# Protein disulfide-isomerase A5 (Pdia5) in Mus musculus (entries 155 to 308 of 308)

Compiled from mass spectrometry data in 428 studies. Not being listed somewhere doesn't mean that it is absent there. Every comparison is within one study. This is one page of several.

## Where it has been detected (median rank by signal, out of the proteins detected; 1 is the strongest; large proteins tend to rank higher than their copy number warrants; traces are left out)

* left atrium: rank 2900 of 5300 (2 studies, 2800 to 3100)
* splenic red pulp macrophages: rank 3200 of 6400 (1 study)
* B16-F10 cells: rank 3500 of 7400 (1 study)
* lineage-negative bone marrow cells: rank 2600 of 4000 (1 study)
* brain endothelial cells: rank 3300 of 6400 (2 studies, 3100 to 3500)
* cortical GFP-negative cells: rank 2800 of 4700 (1 study)
* KP-1 cells: rank 2500 of 3600 (1 study)
* gonadal adipose tissue: rank 3400 of 6400 (1 study)
* AML cells: rank 3200 of 5600 (1 study)
* calvaria: rank 2900 of 4600 (1 study)
* LM3 cells: rank 3300 of 5800 (1 study)
* gonadal white adipocytes: rank 3800 of 7600 (1 study)
* primary myoblasts: rank 3100 of 5000 (2 studies, 2100 to 4200)
* Th2 cells: rank 3800 of 7200 (2 studies, 3100 to 4500)
* lung adenocarcinoma cells: rank 3300 of 5500 (1 study)
* N9 microglia: rank 3600 of 6300 (1 study)
* NSC-34 cells: rank 3600 of 6300 (1 study)
* mini-oocytes: rank 3600 of 6000 (1 study)
* spinal cord neural stem cells: rank 3400 of 5400 (1 study)
* immortalized macrophages: rank 3300 of 4900 (1 study)
* neuroblastoma tumor: rank 4300 of 8200 (2 studies, 3900 to 4700)
* immortalized bone marrow-derived macrophages: rank 3600 of 5700 (2 studies, 3200 to 4000)
* RAW264.7 cells: rank 3500 of 5300 (3 studies, 3400 to 3500)
* femur: rank 3800 of 6200 (1 study)
* right ventricle: rank 3400 of 5100 (1 study)
* bone marrow-derived macrophages: rank 3900 of 6400 (4 studies, 2600 to 4300)
* kidney tubules: rank 3800 of 6100 (2 studies, 3300 to 4300)
* cardiomyocytes: rank 3700 of 5800 (2 studies, 3300 to 4200)
* MutuDC cells: rank 3600 of 5200 (1 study)
* thymus: rank 4500 of 7900 (2 studies, 4300 to 4700)
* bone marrow: rank 4400 of 7600 (2 studies, 3900 to 5000)
* forearm bone: rank 4200 of 6400 (1 study)
* Th17 cells: rank 4100 of 6000 (1 study)
* small cell lung cancer cells: rank 4000 of 5700 (1 study)
* cortical neurons: rank 4700 of 7700 (2 studies, 4700 to 4800)
* forebrain: rank 4700 of 7600 (1 study)
* brain: rank 4900 of 7400 (4 studies, 2900 to 5500)
* primary neurons: rank 5600 of 9200 (1 study)

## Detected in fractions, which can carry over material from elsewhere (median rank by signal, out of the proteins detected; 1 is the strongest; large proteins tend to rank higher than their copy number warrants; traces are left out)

* primary hepatocytes, insoluble fraction: rank 120 of 2200 (1 study)
* GT1-7 cells, light organelle pellet: rank 180 of 3500 (1 study)
* liver, nuclear extract: rank 280 of 6500 (1 study)
* pancreas, peptide fraction (molecular weight cut-off filtrate): rank 98 of 510 (1 study)
* GT1-7 cells, mitochondria: rank 260 of 3400 (1 study)
* placenta, extracellular vesicles: rank 160 of 1200 (1 study)
* primary hepatocytes, culture medium: rank 320 of 2900 (1 study)
* liver, mitochondria: rank 280 of 1900 (6 studies, 170 to 390)
* embryonic fibroblasts, chromatin gradient fraction 4: rank 300 of 1900 (1 study)
* liver, cytoplasm: rank 590 of 6600 (1 study)
* splenic dendritic cells, intracellular compartment: rank 290 of 1500 (1 study)
* liver, post-nuclear supernatant: rank 500 of 3800 (1 study)
* embryonic fibroblasts, membranes: rank 510 of 3700 (1 study)
* primary myoblasts, cytoplasm: rank 560 of 3800 (1 study)
* liver, membranes: rank 660 of 3500 (1 study)
* lung, extracellular vesicles: rank 650 of 2600 (1 study)
* liver, nucleus: rank 700 of 2800 (1 study)
* liver, extracellular matrix: rank 800 of 2800 (1 study)
* brain microvessels, microvascular fragments: rank 1600 of 9100 (1 study)
* lung, nuclear extract: rank 1500 of 7400 (1 study)
* bone marrow, membranes: rank 1700 of 8500 (1 study)
* embryonic stem cells, nucleus: rank 1200 of 4200 (1 study)

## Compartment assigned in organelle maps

* endoplasmic reticulum: cortical neurons, primary neurons, kidney, liver
* endoplasmic reticulum and golgi apparatus: E14TG2a cells

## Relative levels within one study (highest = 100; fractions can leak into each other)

* right atrium 100, left atrium 73, right ventricle 47, left ventricle 44
* glomerular endothelial cells 100, mesangial cells 23, podocytes 17
* liver 100, kidney 26, brain 22
* MII oocytes 100, blastocyst 97, late 1-cell embryo 79, late 2-cell embryo 39, down to 8-cell embryo 24
* microglia 100, BV-2 cells 35, cultured microglia 31
* liver 100, kidney 23, brain 13
* liver 100, large intestine 61, lung 22, stomach 22, down to brain 4
* dorsal root ganglion 100, paw skin 78, sciatic nerve 47, dorsal spinal cord 8
* fractions of neural stem cells: nucleus 100, whole 46, cytosol 28
* posterior presomitic mesoderm 100, anterior presomitic mesoderm 62, somites 47
* fractions of 4T1 cells: motile vesicles 100, blebbisomes 18, 2800 g pellet 13, large extracellular vesicles 9, down to small extracellular vesicles 2

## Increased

* obese vs lean mice, ultracentrifugation-isolated AdEVs, in adipocyte-derived extracellular vesicles from epididymal white adipose tissue of male C57BL/6J mice, isolated by ultracentrifugation: 2x (n=4)
* CD3/CD28 activation for 24 h vs non-stimulated, empty vector, in primary CD4+ T cells from mice transduced with an empty vector: 2x (n=4)
* CD3/CD28 activation for 48 h vs non-stimulated, empty vector, in primary CD4+ T cells from mice transduced with an empty vector: 2.5x (n=4)
* Dot1l knockout vs wild type, in mouse CD8 T cells activated and expanded in culture for 8 days: 2.2x (n=4)
* Clpp knockout vs control, both with non-targeting siRNA, in immortalized mouse embryonic fibroblasts: 2.1x (n=3)
* Clpp knockout plus Lonp1 knockdown vs control, in immortalized mouse embryonic fibroblasts: 1.8x (n=3)
* 2i + LIF medium vs serum + LIF medium, in 46C mouse embryonic stem cells: 1.9x (n=2)
* Ctu1 knockout vs control, both with 50 nM rapamycin, in mouse EPP2 pancreatic cancer cells with doxycycline-induced Cas9: 1.6x (n=5)
* Elp3 knockout vs control, both with 50 nM rapamycin, in mouse EPP2 pancreatic cancer cells with doxycycline-induced Cas9: 1.6x (n=5)
* Pam3CSK4 (100 ng/mL, 6 h) vs untreated, in immortalized bone-marrow-derived macrophages from mice: 3.9x (n=3)
* Pam3CSK4 priming then transfected lipid IVa vs untreated, in immortalized bone-marrow-derived macrophages from mice: 2.1x (n=3)
* unilateral ureteral obstruction vs sham operation, in kidney of adult mice: 1.9x (n=5)
* Slc33a1 knockout with empty vector vs Slc33a1 cDNA add-back, in Slc33a1 knockout KPK mouse lung cancer cells: 1.6x (n=3)
* chronic hypoxia added to high-fat diet and L-NAME vs high-fat diet and L-NAME alone, in left ventricle of adult mice: 2.2x (n=5)
* Apc/Smad4 intestinal cancer cachexia vs wild-type littermates, females, in liver of C57BL/6N-background mice: 1.3x (n=2)
* Apc/Smad4 intestinal cancer cachexia vs wild-type littermates, males, in liver of C57BL/6N-background mice: 1.3x (n=2)
* NPLC0393 vs no NPLC0393, both with CCl4, in liver of male C57BL/6 mice: 1.4x (n=3)
* C26 tumour-bearing cachexia vs PBS control, both vehicle-treated, in liver of adult male CD2F1 mice: 1.6x (n=4)
* tirapazamine-resistant subline (kept in 5 µM tirapazamine) vs parental line, in mouse MH22a hepatoma cells: 1.6x (n=3)
* cycloheximide vs control, in mouse NIH/3T3 fibroblasts: 2.2x (n=4)
* postnatal day 15 vs day 10, in oocytes isolated from mouse ovaries: 1.9x (n=6)
* postnatal day 21 vs day 15, in oocytes isolated from mouse ovaries: 1.8x (n=6)
* beta-cell Atg7 knockout vs littermate control, in islets of Langerhans from young adult mice: 2.3x (n=3)
* 24 h 2D culture of primary hepatocytes vs whole liver, in primary hepatocytes isolated from liver of adult male C57BL/6NTac mice and 2D-cultured vs liver of adult male C57BL/6NTac mice: 2.1x (n=8)
* smooth muscle-specific LRP1 knockout vs wild type, in superior mesenteric artery of 14-week-old mice: 1.7x (n=4)
* NHWD870 (4 mg/kg, 3 weeks) vs untreated, in testis of six-week-old male C57 mice: 1.3x (n=3)

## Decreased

* FOXO inhibitor vs none, both with L-carnitine under mTOR inhibitor for 5 days, in single pre-implantation mouse embryos: 1.9x (n=5)
* Compound 27 Elovl1 inhibitor (7 days) vs vehicle, in membrane fraction of bone marrow cells from INR leukemic mice co-cultured with bone marrow endothelial cells: 2.3x (n=3)
* germ-free vs conventional microbiota, in cecum of adult female C57BL/6J mice: 1.8x (n=7)
* Citrobacter rodentium infection (14 days) vs uninfected, in epithelial Dhps-deleted mice, in isolated colonic epithelial cells of mice: 1.6x (n=3)
* epithelial Dhps deletion vs floxed control, both infected with Citrobacter rodentium, in isolated colonic epithelial cells of mice: 1.6x (n=3)
* 24 h of epiblast-like cell induction vs untreated, in mouse embryonic stem cells (E14TG2a) differentiated towards epiblast-like cells: 1.7x (n=4)
* 48 h of epiblast-like cell induction vs untreated, in mouse embryonic stem cells (E14TG2a) differentiated towards epiblast-like cells: 2.6x (n=4)
* 72 h of epiblast-like cell induction vs untreated, in mouse embryonic stem cells (E14TG2a) differentiated towards epiblast-like cells: 2.7x (n=4)
* serum/LIF steady state vs 2iL ground state, in mouse E14Tg2a embryonic stem cells: 5.1x (n=3)
* epiblast-like stem cells (72 h) vs 2iL ground state, in mouse E14Tg2a embryonic stem cells: 3.1x (n=3)
* 2iL to serum/LIF for 3 days vs 2iL, in mouse E14Tg2a embryonic stem cells: 3.3x (n=3)
* 2iL to serum/LIF for 7 days vs 2iL, in mouse E14Tg2a embryonic stem cells: 2.1x (n=3)
* epiblast-like cells (48 h differentiation) vs naive embryonic stem cells, both wild type, in epiblast-like cells differentiated for 48 h from mouse J1 embryonic stem cells vs naive mouse J1 embryonic stem cells cultured in 2i/LIF: 2x (n=3)
* 4 weeks vs 1 week of age, in kidney of C57BL/6J mice: 1.7x (n=10)
* late 2-cell embryo vs late 1-cell embryo, in mouse oocytes and preimplantation embryos: 1.9x (n=3)
* CCl4 vs olive oil control, in liver of male C57BL/6 mice: 1.6x (n=3)
* high-fat diet vs regular chow diet, 6 months, in liver of Ldlr-deficient mice: 1.5x (n=6)
* liver-specific Lonp1 knockout vs wild type, in liver of mice: 3.6x (n=3)
* hepatocyte-specific Atg7 knockout vs control, in cytoplasmic fraction of livers from 3-month-old C57BL/6 mice: 1.6x
* Ndufs4 knockout vs non-targeting control, in allograft tumors of mouse melanoma cells grown in C57BL/6 mice: 1.3x (n=4)
* lean-mouse adipocyte EVs (ultracentrifugation) vs vehicle, in SILAC heavy-labelled mouse MIN6 insulinoma cells: 1.6x (n=4)
* 4F mini-oocytes (day 21) vs in vivo fully grown oocytes, in oocyte-like cells (mini-oocytes) induced in culture from mouse embryonic stem cells vs fully grown oocytes collected from ovaries of mice: 2.1x (n=3)
* 8F mini-oocytes (day 21) vs in vivo fully grown oocytes, in oocyte-like cells (mini-oocytes) induced in culture from mouse embryonic stem cells vs fully grown oocytes collected from ovaries of mice: 2.6x (n=3)
* valinomycin with oleic acid vs valinomycin alone, in mouse NIH-3T3 fibroblasts: 3.7x (n=3)
* 14-week-old vs 4-week-old females, in paw skin (dermis and epidermis) of C57BL/6J mice: 2.5x (n=4)
* 14-week-old vs 4-week-old females, in sciatic nerve of C57BL/6J mice: 1.8x (n=3)

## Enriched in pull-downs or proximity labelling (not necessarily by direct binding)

* doxycycline-induced V2 complementation vs no doxycycline, in BiCAP GFP-trap pull-downs of FAM134B1-Venus fragment complexes from C2C12 myotubes: 2.9x (n=4)
* FAM134B1/FAM134B2 complex pull-down vs uninduced control, in BiCAP GFP-trap pull-downs of FAM134B1-Venus fragment complexes from C2C12 myotubes: 2.9x (n=4)
* TurboID pull-down vs general negative control, in TurboID streptavidin pull-downs from mouse embryonic fibroblast cells: 2.4x (n=5)

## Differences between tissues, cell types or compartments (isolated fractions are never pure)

* MoVes vs small EVs, in extracellular vesicles from mouse 4T1 breast cancer cells: 50x higher (n=3)
* MoVes vs large EVs, in extracellular vesicles from mouse 4T1 breast cancer cells: 9.8x higher (n=3)
* brain capillary fraction vs whole brain lysate, in Mus musculus: 3.3x higher (n=4)
* secretory progenitors and deep crypt secretory cells vs stem cells, in Mus musculus: 5.4x higher (n=3)
* tuft cells vs secretory progenitors and deep crypt secretory cells, in Mus musculus: 3.3x lower (n=3)
* distal vs proximal colon epithelium, in Mus musculus: 1.9x lower (n=4)
* dorsal spinal cord vs dorsal root ganglia, in Mus musculus: 13x lower (n=6)
* kidney vs brain, in Mus musculus: 1.8x higher (n=2)
* kidney vs liver, ZT4, in Mus musculus nuclear extract: 15x lower (n=3)
* kidney vs liver, ZT7, in Mus musculus nuclear extract: 9.9x lower (n=3)
* kidney vs liver, ZT10, in Mus musculus nuclear extract: 9.6x lower (n=3)
* lobule layer 8 vs lobule layer 1, in hepatocytes sorted by CD73 and E-cadherin from mouse liver: 1.7x higher (n=5)
* liver vs brain, in Mus musculus: 4.5x higher (n=2)
* liver vs brain, in Mus musculus: 7.8x higher (n=2)
* lung vs liver, ZT7, in Mus musculus nuclear extract: 6.8x lower (n=3)
* lung vs liver, ZT10, in Mus musculus nuclear extract: 10x lower (n=3)
* mesangial cells vs endothelial cells, in Mus musculus: 4.3x lower (n=5)
* nucleus vs whole cell input, in mouse neural stem cells: 2.2x higher (n=4)
* nucleus vs cytosol, in mouse neural stem cells: 3.4x higher (n=4)
* pDC vs cDC1, in Mus musculus: 2.7x lower (n=4)
* pDC vs cDC2, in Mus musculus: 4.2x higher (n=4)
* podocytes vs endothelial cells, in Mus musculus: 5.9x lower (n=5)
* outer nuclear layer vs photoreceptor segments, in control mice, in Mus musculus: 1.5x lower (n=6)
* right atrium vs right ventricle, in heart tissue of mice: 2.1x higher (n=3)
* tendon vs central muscle, in soleus muscle of mice, dissected into parts: 17x higher (n=4)
* tendon vs muscle-tendon junction, in soleus muscle of mice, dissected into parts: 4.4x higher (n=4)